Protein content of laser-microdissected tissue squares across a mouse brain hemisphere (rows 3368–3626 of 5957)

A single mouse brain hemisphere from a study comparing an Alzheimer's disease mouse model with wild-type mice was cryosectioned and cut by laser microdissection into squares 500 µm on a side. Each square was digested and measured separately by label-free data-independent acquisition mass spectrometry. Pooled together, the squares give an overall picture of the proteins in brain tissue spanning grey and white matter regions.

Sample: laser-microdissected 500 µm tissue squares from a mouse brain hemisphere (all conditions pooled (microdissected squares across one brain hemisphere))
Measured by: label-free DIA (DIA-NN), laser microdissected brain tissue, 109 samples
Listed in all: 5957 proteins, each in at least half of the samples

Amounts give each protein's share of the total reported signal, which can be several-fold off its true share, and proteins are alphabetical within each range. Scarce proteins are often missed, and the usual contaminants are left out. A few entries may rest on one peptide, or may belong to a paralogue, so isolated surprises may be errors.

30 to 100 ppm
Gene,Description
1700006A11Rik,1700006A11Rik protein
Abca2,ATP-binding cassette sub-family A member 2
Abcf1,ATP-binding cassette sub-family F member 1
Acp6,Lysophosphatidic acid phosphatase type 6
Acss2,"Acetyl-coenzyme A synthetase, cytoplasmic"
Acvr1b,Activin receptor type-1B
Aifm3,Apoptosis-inducing factor 3
Akap9,A-kinase anchor protein 9
Ano8,Anoctamin-8
Arhgap25,Rho GTPase-activating protein 25
Arhgef6,Rho guanine nucleotide exchange factor 6
Arsa,Arylsulfatase A
As3mt,Arsenite methyltransferase
Asic1,Acid-sensing ion channel 1
Baiap3,BAI1-associated protein 3
Bzw1,eIF5-mimic protein 2
Ca5b,"Carbonic anhydrase 5B, mitochondrial"
Cacybp,Calcyclin-binding protein
Chga,Chromogranin-A
Chgb,Secretogranin-1
Clint1,Clathrin interactor 1
Coil,Coilin
Col6a3,"Collagen, type VI, alpha 3"
Cpne7,Copine-7
Cpne9,Copine-9
Crppa,D-ribitol-5-phosphate cytidylyltransferase
Crtac1,Cartilage acidic protein 1
Cryzl1,Quinone oxidoreductase-like protein 1
Ddx21,Nucleolar RNA helicase 2
Derl1,Derlin-1
Dhx29,ATP-dependent RNA helicase DHX29
Dnajc7,DnaJ homolog subfamily C member 7
Dock7,Dedicator of cytokinesis protein 7
Dpp8,Dipeptidyl peptidase 8
Eef1e1,Eukaryotic translation elongation factor 1 epsilon-1
Eloc,Elongin-C
Elp2,Elongator complex protein 2
Emc8,ER membrane protein complex subunit 8
Epg5,Ectopic P granules protein 5 homolog
Eri3,ERI1 exoribonuclease 3
Erlin1,Erlin-1
Fam120b,Constitutive coactivator of peroxisome proliferator-activated receptor gamma
Fam234a,Protein FAM234A
Fam91a1,Protein FAM91A1
Fbxo3,F-box only protein 3
Fxr1,RNA-binding protein FXR1
Gabra3,Gamma-aminobutyric acid receptor subunit alpha-3
Garnl3,GTPase-activating Rap/Ran-GAP domain-like protein 3
Gba2,Non-lysosomal glucosylceramidase
Gde1,Glycerophosphodiester phosphodiesterase 1
Gemin5,Gem-associated protein 5
Glcci1,Glucocorticoid-induced transcript 1 protein
Gns,N-acetylglucosamine-6-sulfatase
Golga7,Golgin subfamily A member 7
Gpat4,Glycerol-3-phosphate acyltransferase 4
Gpc5,Glypican-5
Hap1,Huntingtin-associated protein 1
Hemk2,Methyltransferase HEMK2
Hmgb1,High mobility group protein B1
Impdh2,Inosine-5'-monophosphate dehydrogenase 2
Inpp5k,Inositol polyphosphate 5-phosphatase K
Ipo13,Importin-13
Iqcb1,IQ calmodulin-binding motif-containing protein 1
Itgam,Integrin alpha-M
Itgb1,Integrin beta-1
Itsn2,Intersectin-2
Kcna1,Potassium voltage-gated channel subfamily A member 1
Kcna3,Potassium voltage-gated channel subfamily A member 3
Kcnj6,G protein-activated inward rectifier potassium channel 2
Kif1b,Kinesin-like protein KIF1B
Larp6,La-related protein 6
Lpar1,Lysophosphatidic acid receptor 1
Lrrtm2,Leucine-rich repeat transmembrane neuronal protein 2
Magi1,"Membrane-associated guanylate kinase, WW and PDZ domain-containing protein 1"
Magoh/Magohb,Protein mago nashi homolog
Map2k2,Dual specificity mitogen-activated protein kinase kinase 2
Map3k4,Mitogen-activated protein kinase kinase kinase 4
Marchf5,E3 ubiquitin-protein ligase MARCHF5
Mcam,Cell surface glycoprotein MUC18
Mertk,Tyrosine-protein kinase Mer
Mrpl37,Large ribosomal subunit protein mL37
Mrps15,Small ribosomal subunit protein uS15m
Mta1,Metastasis-associated protein MTA1
Mtss2,Protein MTSS 2
Myo3b,Myosin-IIIb
Nav1,Neuron navigator 1
Ndufab1,"Acyl carrier protein, mitochondrial"
Neto2,Neuropilin and tolloid-like protein 2
Nit1,Deaminated glutathione amidase
Nlrx1,NLR family member X1
Nrip3,Nuclear receptor-interacting protein 3
Ntpcr,Cancer-related nucleoside-triphosphatase homolog
Nup214,Nuclear pore complex protein Nup214
Osbpl2,Oxysterol-binding protein-related protein 2
Pals1,Protein PALS1
Pcyt1b,Choline-phosphate cytidylyltransferase B
Pde4d,"3',5'-cyclic-AMP phosphodiesterase 4D"
Pde8a,"High affinity cAMP-specific and IBMX-insensitive 3',5'-cyclic phosphodiesterase 8A"
Phldb1,Pleckstrin homology-like domain family B member 1
Phpt1,14 kDa phosphohistidine phosphatase
Ppfia1,Ppfia1 protein
Ppp3cc,Serine/threonine-protein phosphatase 2B catalytic subunit gamma isoform
Prickle2,Prickle-like protein 2
Prnp,Major prion protein
Ptms,Parathymosin
Ptpmt1,Phosphatidylglycerophosphatase and protein-tyrosine phosphatase 1
Q8C3W1,Uncharacterized protein C1orf198 homolog
Qrsl1,"Glutamyl-tRNA(Gln) amidotransferase subunit A, mitochondrial"
Rab22a,Ras-related protein Rab-22A
Rabgef1,Rab5 GDP/GTP exchange factor
Rbm14,RNA-binding protein 14
Rbm42,RNA-binding protein 42
Rcan1,Calcipressin-1
Rgs10,Regulator of G-protein signaling 10
Rpl37a,Large ribosomal subunit protein eL43
Rps6ka1,Ribosomal protein S6 kinase alpha-1
Rrbp1,Ribosome-binding protein 1
Rtn4rl1,Reticulon-4 receptor-like 1
Sec16a,Protein transport protein Sec16A
Slc7a14,Solute carrier family 7 member 14
Snrpa,U1 small nuclear ribonucleoprotein A
Sod3,Extracellular superoxide dismutase [Cu-Zn]
Sorcs3,VPS10 domain-containing receptor SorCS3
Srrt,Serrate RNA effector molecule homolog
Stard10,START domain-containing protein 10
Stk24,Serine/threonine-protein kinase 24
Stx5,Syntaxin-5
Svip,Small VCP/p97-interacting protein
Tanc1,Protein TANC1
Tango2,Transport and Golgi organization 2 homolog
Taok2,Serine/threonine-protein kinase TAO2
Taok3,Serine/threonine-protein kinase TAO3
Tbc1d9b,TBC1 domain family member 9B
Tbcc,Tubulin-specific chaperone C
Tdrkh,Tudor and KH domain-containing protein
Timm23,Mitochondrial import inner membrane translocase subunit Tim23
Tmcc2,Transmembrane and coiled-coil domains protein 2
Tor1aip1,Torsin-1A-interacting protein 1
Tsfm,"Elongation factor Ts, mitochondrial"
Tspyl4,Testis-specific Y-encoded-like protein 4
Ttc39b,Tetratricopeptide repeat protein 39B
Ubxn2b,UBX domain-containing protein 2B
Ubxn7,UBX domain-containing protein 7
Ufsp2,Ufm1-specific protease 2
Usp10,Ubiquitin carboxyl-terminal hydrolase 10
Usp35,Ubiquitin-specific peptidase 35
Vps28,Vacuolar protein sorting-associated protein 28 homolog
Vps41,Vacuolar protein sorting-associated protein 41 homolog
Vtn,Vitronectin
Vwa1,von Willebrand factor A domain-containing protein 1
Wdr41,WD repeat-containing protein 41
Xdh,Xanthine dehydrogenase/oxidase
Xrn2,5'-3' exoribonuclease 2
Znf638,Zinc finger protein 638

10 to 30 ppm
Gene,Protein name
4933434E20Rik,RIKEN cDNA 4933434E20 gene
Abcb11,Bile salt export pump
Acap3,"ArfGAP with coiled-coil, ankyrin repeat and PH domains 3"
Acot1,Acyl-coenzyme A thioesterase 1
Asph,Aspartyl/asparaginyl beta-hydroxylase
Atat1,Alpha-tubulin N-acetyltransferase 1
Capn1,Calpain-1 catalytic subunit
Cavin2,Caveolae-associated protein 2
Chm,Rab proteins geranylgeranyltransferase component A 1
Cnr1,Cannabinoid receptor 1
Commd7,COMM domain-containing protein 7
Commd9,COMM domain-containing protein 9
Cpd,Carboxypeptidase D
Creld1,Protein disulfide isomerase Creld1
Ctps1,CTP synthase 1
Ctss,Cathepsin S
Ddx23,RNA helicase
Eif6,Eukaryotic translation initiation factor 6
Fam171b,Protein FAM171B
Fam98a,Protein FAM98A
Fig4,Polyphosphoinositide phosphatase
Frmd8,FERM domain-containing protein 8
Gabra4,Gamma-aminobutyric acid receptor subunit alpha-4
Galnt16,Polypeptide N-acetylgalactosaminyltransferase 16
Galnt17,Polypeptide N-acetylgalactosaminyltransferase 17
Gcc2,GRIP and coiled-coil domain-containing protein 2
Glb1,Beta-galactosidase
Gnpat,Dihydroxyacetone phosphate acyltransferase
Golga3,Golgin subfamily A member 3
Gpc6,Glypican-6
Gspt2,Eukaryotic peptide chain release factor GTP-binding subunit ERF3B
Iba57,"Iron-sulfur cluster assembly factor IBA57, mitochondrial"
Isca1,"Iron-sulfur cluster assembly 1 homolog, mitochondrial"
Kcnh1,Voltage-gated delayed rectifier potassium channel KCNH1
Kit,Mast/stem cell growth factor receptor Kit
Lhfpl4,LHFPL tetraspan subfamily member 4 protein
Lman2,Vesicular integral-membrane protein VIP36
Lman2l,VIP36-like protein
Lrfn3,Leucine-rich repeat and fibronectin type-III domain-containing protein 3
Mia3,Transport and Golgi organization protein 1 homolog
Micu1,"Calcium uptake protein 1, mitochondrial"
Mief1,Mitochondrial dynamics protein MID51
Mrps2,Small ribosomal subunit protein uS2m
Mrps28,Small ribosomal subunit protein bS1m
Mydgf,Myeloid-derived growth factor
Myo9a,Unconventional myosin-IXa
Neo1,Neogenin
Nfs1,Cysteine desulfurase
Nqo2,Ribosyldihydronicotinamide dehydrogenase [quinone]
Numb,Protein numb homolog
Nup98,Nuclear pore complex protein Nup98-Nup96
Oxnad1,Oxidoreductase NAD-binding domain-containing protein 1
Oxsm,"3-oxoacyl-[acyl-carrier-protein] synthase, mitochondrial"
Parp1,Poly [ADP-ribose] polymerase 1
Parva,Alpha-parvin
Pde4b,Phosphodiesterase
Phaf1,Phagosome assembly factor 1
Phka1,"Phosphorylase b kinase regulatory subunit alpha, skeletal muscle isoform"
Pik3r2,Phosphatidylinositol 3-kinase regulatory subunit beta
Plekha1,Pleckstrin homology domain-containing family A member 1
Plekha6,Pleckstrin homology domain-containing family A member 6
Plekhg5,Pleckstrin homology domain-containing family G member 5
Plppr2,Phospholipid phosphatase-related protein type 2
Poglut1,Protein O-glucosyltransferase 1
Ppp2r2d,Serine/threonine-protein phosphatase 2A 55 kDa regulatory subunit B delta isoform
Prex1,"Phosphatidylinositol 3,4,5-trisphosphate-dependent Rac exchanger 1 protein"
Prpf40a,Pre-mRNA-processing factor 40 homolog A
Psd,PH and SEC7 domain-containing protein 1
Psph,Phosphoserine phosphatase
Rb1cc1,RB1-inducible coiled-coil protein 1
Rgs12,Regulator of G-protein signaling 12
Rims3,Regulating synaptic membrane exocytosis protein 3
Rnf11,RING finger protein 11
Rpl34,Large ribosomal subunit protein eL34
Rps26,Small ribosomal subunit protein eS26
Samd14,Sterile alpha motif domain-containing protein 14
Sbno1,Protein strawberry notch homolog 1
Scamp3,Secretory carrier-associated membrane protein 3
Scg3,Secretogranin-3
Sdhaf2,"Succinate dehydrogenase assembly factor 2, mitochondrial"
Sh2b1,SH2B adapter protein 1
Slc25a13,"Electrogenic aspartate/glutamate antiporter SLC25A13, mitochondrial"
Slc25a46,Mitochondrial outer membrane protein SLC25A46
Slc27a2,Long-chain fatty acid transport protein 2
Smarca4,SWI/SNF-related matrix-associated actin-dependent regulator of chromatin subfamily A member 4
Smpd1,Sphingomyelin phosphodiesterase
Srp72,Signal recognition particle subunit SRP72
Stk38l,Serine/threonine-protein kinase 38-like
Strada,STE20-related kinase adapter protein alpha
Suox,"Sulfite oxidase, mitochondrial"
Syt3,Synaptotagmin-3
Timm10b,Mitochondrial import inner membrane translocase subunit Tim10 B
Tmed5,Transmembrane emp24 domain-containing protein 5
Tmem186,Transmembrane protein 186
Tmem33,Transmembrane protein 33
Tph2,Tryptophan 5-hydroxylase 2
Trhde,Thyrotropin-releasing hormone-degrading ectoenzyme
Tstd3,Thiosulfate sulfurtransferase/rhodanese-like domain-containing protein 3
Ttl,Tubulin--tyrosine ligase
Ubqln4,Ubiquilin-4
Ubtd2,Ubiquitin domain-containing protein 2
Uckl1,Uridine-cytidine kinase-like 1
Usp4,Ubiquitin carboxyl-terminal hydrolase 4
Wdr45b,WD repeat domain phosphoinositide-interacting protein 3
Xpr1,Solute carrier family 53 member 1